Title: PHF8 (Histone lysine demethylase PHF8), Homo sapiens (entries 1 to 182 of 364)

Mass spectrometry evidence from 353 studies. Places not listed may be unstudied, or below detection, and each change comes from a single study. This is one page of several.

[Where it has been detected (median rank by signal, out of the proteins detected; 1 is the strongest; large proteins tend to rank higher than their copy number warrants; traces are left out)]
• kidney organoids — #75 of 3500 (1 study)
• MFM223 and MDA-MB-231 cells — #1200 of 6900 (1 study)
• SK-BR-3 cells — #1300 of 5600 (1 study)
• SaOS-2 cells — #1700 of 7000 (1 study)
• Burkitt lymphoma tumor — #1600 of 4900 (1 study)
• NCI-H660 cells — #2300 of 9500 (1 study)
• WM239A cells — #2000 of 7200 (1 study)
• NCI-H929 cells — #2300 of 8500 (1 study)
• B-ALL cells — #1100 of 1800 (1 study)
• MDA-MB-231-LM2 cells — #2000 of 5600 (1 study)
• Flp-In T-REx 293 cells — #2400 of 8300 (1 study)
• KBM-7 cells — #2400 of 7500 (1 study)
• Ishikawa cells — #2300 of 6800 (1 study)
• VL-17A cells — #2200 of 6100 (1 study)
• QBI-293 cells — #2400 of 7000 (1 study)
• lung tumor — #2400 of 6800 (2 studies, 1100 to 3600)
• KM12 cells — #2400 of 6700 (1 study)
• NALM-6 cells — #2700 of 8100 (1 study)
• BT-474 cells — #2400 of 6100 (3 studies, 1200 to 2900)
• Ewing sarcoma cells — #2600 of 7300 (1 study)
• cervical squamous cell carcinoma cells — #2500 of 6300 (1 study)
• D283 Med cells — #3100 of 9600 (1 study)
• CD8+ CAR-T cells — #2600 of 6400 (1 study)
• KCNR cells — #3100 of 8700 (1 study)
• AML cells — #2600 of 5700 (1 study)
• iPSC-derived neuronal cells — #3000 of 7600 (1 study)
• HEK293 Flp-In cells — #3200 of 8400 (1 study)
• JJN-3 cells — #3200 of 8400 (1 study)
• iPSC-derived cardiomyocytes — #3300 of 8800 (2 studies, 2800 to 3900)
• cancer cell lines — #3000 of 7300 (1 study)
• OVCAR-8 cells — #2900 of 6600 (1 study)
• NT2-D1 cells — #2500 of 4800 (1 study)
• HAP1 cells — #3100 of 7200 (8 studies, middle half 2700 to 3800)
• SW620 cells — #3000 of 6800 (3 studies, 2900 to 3700)
• induced hepatocytes — #2900 of 5900 (1 study)
• MAST109 cells — #3500 of 8700 (1 study)
• LS1034 cells — #3300 of 7900 (1 study)
• OCI-Ly1 cells — #3400 of 7900 (1 study)
• HEK293 cells — #3200 of 7100 (25 studies, middle half 2600 to 3400)
• lymphoma cell lines — #3600 of 9100 (1 study)
• SEM cells — #3400 of 8100 (1 study)
• PSN1 cells — #3600 of 8900 (1 study)
• embryonic stem cells — #3300 of 7200 (5 studies, 2600 to 3900)
• glioma stem cells — #3500 of 8500 (2 studies, 3000 to 4100)
• LM2 cells — #3300 of 7400 (1 study)
• spleen — #2200 of 3200 (1 study)
• 1321N1 cells — #4000 of 11000 (1 study)
• breast tumor — #2600 of 4600 (1 study)
• SW480 cells — #3300 of 7400 (4 studies, 2500 to 4100)
• U-937 cells — #3100 of 6100 (4 studies, 2400 to 3800)
• trophectoderm-like cells — #3600 of 8600 (1 study)
• RKO cells — #3300 of 7100 (4 studies, 2600 to 3900)
• T-REx-293 cells — #3300 of 7100 (2 studies, 2900 to 3700)
• 22Rv1 cells — #3100 of 6000 (3 studies, 1400 to 3700)
• embryoid bodies — #3400 of 7200 (1 study)
• HepG2 cells — #3500 of 7800 (12 studies, middle half 3200 to 3800)
• Jurkat cells — #3500 of 7500 (8 studies, middle half 3300 to 4500)
• K562 cells — #3500 of 7600 (8 studies, middle half 2300 to 4100)
• HEK293T cells — #3300 of 6700 (22 studies, middle half 2600 to 3600)
• SK-MEL-147 cells — #3600 of 8000 (1 study)
• iPSC-derived midbrain progenitor cells — #3400 of 6700 (1 study)
• BeWo b30 cells — #2600 of 4000 (1 study)
• SUM159PT cells — #3200 of 6000 (2 studies, 2200 to 4200)
• MOLT-4 cells — #3100 of 5600 (2 studies, 2800 to 3300)
• BE(2)-C cells — #3600 of 7400 (1 study)
• OVCAR-3 cells — #3900 of 8700 (2 studies, 3600 to 4100)
• A2780 cells — #3600 of 7300 (1 study)
• NCI-H1975 cells — #3700 of 7900 (1 study)
• DLD-1 cells — #4000 of 8900 (3 studies, 2700 to 4000)
• CD4+ T cells — #3700 of 7700 (2 studies, 2900 to 4400)
• CD4+ CAR-T cells — #3000 of 5100 (1 study)
• LPS141 cells — #3800 of 8200 (1 study)
• H441 cells — #3700 of 7700 (2 studies, 3000 to 4500)
• induced pluripotent stem cells — #3800 of 7700 (10 studies, middle half 3300 to 4100)
• Mast97 cells — #4000 of 8700 (1 study)
• LNCaP AI cells — #3500 of 6700 (1 study)
• NB1 cells — #4000 of 8300 (2 studies, 3900 to 4000)
• RC-K8 cells — #3800 of 7800 (1 study)
• T cells — #3100 of 5100 (3 studies, 2300 to 3700)
• iPSC-derived neural cells — #4000 of 8300 (1 study)
• HaCaT cells — #4000 of 8400 (3 studies, 4000 to 4400)
• KYSE-270 cells — #4000 of 8300 (1 study)
• tumor — #3500 of 6200 (1 study)
• SH-SY5Y cells — #4100 of 8600 (8 studies, middle half 4000 to 4300)
• SW1463 cells — #4200 of 8600 (1 study)
• MM.1S cells — #3800 of 7000 (3 studies, 3200 to 4000)
• OPM-2 cells — #4100 of 8100 (1 study)
• VCaP cells — #3800 of 7100 (1 study)
• RS4;11 cells — #3500 of 5800 (1 study)
• KM12L4a cells — #3400 of 5600 (1 study)
• MIA PaCa-2 cells — #3800 of 7000 (3 studies, 2200 to 5000)
• LS180 cells — #4800 of 11000 (1 study)
• LNCaP cells — #3600 of 6300 (5 studies, 2500 to 3900)
• Kasumi-1 cells — #3300 of 5000 (2 studies, 2700 to 3800)
• neural progenitor cells — #3900 of 7300 (3 studies, 3300 to 4400)
• SK-MEL-2 cells — #4100 of 8000 (1 study)
• HT-29 cells — #4500 of 9400 (2 studies, 4100 to 5000)
• MDA-MB-231 cells — #4200 of 8000 (6 studies, 2100 to 6300)
• U1 cells (Homo sapiens with Human immunodeficiency virus 1) — #3700 of 6400 (1 study)
• prostate cancer cells — #4300 of 8400 (2 studies, 3900 to 4600)
• T47D cells — #3600 of 5900 (3 studies, 2000 to 4700)
• colorectal cancer organoids — #3700 of 6200 (1 study)
• Flp-In 293 cells — #4100 of 7700 (1 study)
• TT cells — #4200 of 8100 (1 study)
• A549-ACE2 cells — #3700 of 6300 (1 study)
• A375 cells — #4200 of 8000 (5 studies, 3800 to 5400)
• skin tumor — #3800 of 6500 (1 study)
• ML-2 cells — #3600 of 5800 (1 study)
• naive T cells — #3500 of 5400 (1 study)
• 293T cells (Homo sapiens with Severe acute respiratory syndrome coronavirus 2) — #4100 of 7600 (1 study)
• A431 cells — #4300 of 8000 (2 studies, 3500 to 5000)
• A549-ACE2 cells (Homo sapiens with Severe acute respiratory syndrome coronavirus 2) — #3700 of 6000 (2 studies, 3600 to 3800)
• HEL cells — #3500 of 5500 (1 study)
• MOLM-13 cells — #4200 of 7600 (2 studies, 4000 to 4400)
• MCF7 and T47D cells — #4200 of 7400 (1 study)
• GP2d cells — #3800 of 6200 (1 study)
• medulloblastoma — #4400 of 8200 (1 study)
• A549-ACE2 cells (Homo sapiens with Severe acute respiratory syndrome-related coronavirus) — #3700 of 5700 (1 study)
• medulloblastoma tumor — #4400 of 8300 (1 study)
• 293T cells — #4300 of 7600 (1 study)
• LP-1 cells — #4400 of 8100 (1 study)
• NB4 cells — #3800 of 6000 (1 study)
• mammary xenograft tumor (Homo sapiens with Mus musculus) — #4400 of 8100 (1 study)
• MV4-11 cells — #4200 of 7400 (3 studies, 4000 to 4300)
• peripheral blood AML blasts — #3700 of 5500 (1 study)
• iPSC-derived cardiac cells — #4100 of 6800 (1 study)
• SK-MEL-28 cells — #5100 of 11000 (1 study)
• ME-1 cells — #3800 of 5800 (1 study)
• A549 cells — #4400 of 7700 (4 studies, 2600 to 4900)
• MCF7 cells — #4400 of 7800 (7 studies, 1200 to 5200)
• MDA-MB-468 cells — #4100 of 6700 (3 studies, 1500 to 4400)
• MEG-01 cells — #4300 of 7300 (2 studies, 3500 to 5100)
• HCT-15 cells — #3900 of 5900 (2 studies, 3500 to 4200)
• BT-549 cells — #4400 of 7500 (1 study)
• cultured cancer cells — #4600 of 8300 (1 study)
• fibroblasts (Homo sapiens with Human betaherpesvirus 5) — #4200 of 6900 (1 study)
• cultured breast cell line — #4200 of 6900 (1 study)
• PL-21 cells — #3900 of 5700 (1 study)
• TEX cells — #4200 of 6800 (1 study)
• BLM cells — #4500 of 7700 (1 study)
• THP-1 cells — #4000 of 6100 (3 studies, 3900 to 4300)
• Huh7 cells (Homo sapiens with Severe acute respiratory syndrome coronavirus 2) — #4500 of 7600 (1 study)
• HL-60 cells — #3900 of 5800 (2 studies, 3800 to 4000)
• ovarian tumor — #4600 of 8100 (2 studies, 3700 to 5600)
• vertebra bone marrow — #3800 of 5400 (1 study)
• SD-1 cells — #3900 of 5700 (1 study)
• intestinal organoid monolayers — #4100 of 6300 (1 study)
• peripheral blood mononuclear cells — #4000 of 5900 (1 study)
• TIG-3 cells — #4200 of 6700 (1 study)
• HCT116 cells — #4500 of 7500 (10 studies, middle half 4000 to 4800)
• prostate cancer organoids — #4400 of 7100 (1 study)
• SIG-M5 cells — #4000 of 5800 (1 study)
• KM12C cells — #4300 of 6800 (1 study)
• peripheral blood leukemia cells — #3900 of 5500 (1 study)
• bone marrow plasma cells — #4000 of 5900 (1 study)
• iPSC-derived retinal pigment epithelium — #4500 of 7600 (1 study)
• gastric cancer cell lines — #4500 of 7500 (1 study)
• giant cell tumor of bone cells — #4400 of 7000 (1 study)
• KG-1 cells — #4100 of 6000 (1 study)
• BT-20 cells — #4800 of 8100 (1 study)
• pancreatic neuroendocrine neoplasm — #4400 of 7000 (1 study)
• A549 cells (Homo sapiens with Influenza A virus) — #4900 of 8600 (1 study)
• intestinal organoid monolayers (Homo sapiens with microbial community) — #4200 of 6300 (1 study)
• SKM-1 cells — #4100 of 6000 (1 study)
• cerebral organoids — #4600 of 7700 (2 studies, 4100 to 5200)
• Calu-3 cells (Homo sapiens with Severe acute respiratory syndrome coronavirus 2) — #4600 of 7500 (2 studies, 4300 to 4900)
• UT-7 cells — #4100 of 5900 (1 study)
• U2OS cells — #4800 of 8000 (5 studies, 4300 to 5300)
• CD34+ hematopoietic stem/progenitor cells — #4500 of 7000 (1 study)
• pancreas — #4200 of 6200 (1 study)
• osteosarcoma cells — #4500 of 7100 (1 study)
• OCI-AML2 cells — #4200 of 6100 (1 study)
• HMy2.C1R cells — #4800 of 7700 (1 study)
• MCF10A cells — #4600 of 7200 (3 studies, 2400 to 4900)
• melanoma cells — #4700 of 7400 (1 study)
• PANC-1 cells — #4900 of 8200 (2 studies, 4400 to 5400)
• Huh7 cells — #4900 of 8200 (5 studies, 4200 to 5700)
• KM12SM cells — #4500 of 6700 (1 study)
• HT-1080 cells — #5000 of 8500 (2 studies, 5000 to 5100)
• DAOY cells — #4600 of 7000 (1 study)
• foreskin fibroblasts — #5200 of 9000 (1 study)
• Calu-3 cells — #4800 of 7400 (2 studies, 4700 to 4800)